## Homo sapiens Forkhead box protein J1 (FOXJ1)

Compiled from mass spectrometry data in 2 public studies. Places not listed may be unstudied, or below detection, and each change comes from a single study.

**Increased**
  human PaTu-8902 pancreatic cancer cells; 5 uM brequinar (24 h) vs DMSO: 1.4× (n=3)

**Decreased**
  human PaTu-8902 pancreatic cancer cells; 5 uM brequinar (7 days) vs DMSO: 1.8× (n=3)

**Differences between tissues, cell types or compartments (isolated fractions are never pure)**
  laser-microdissected epithelial cells from human fallopian tube lesions and high-grade serous carcinoma; FOXJ1-positive vs FOXJ1-negative epithelium: 2.7× higher (n=25)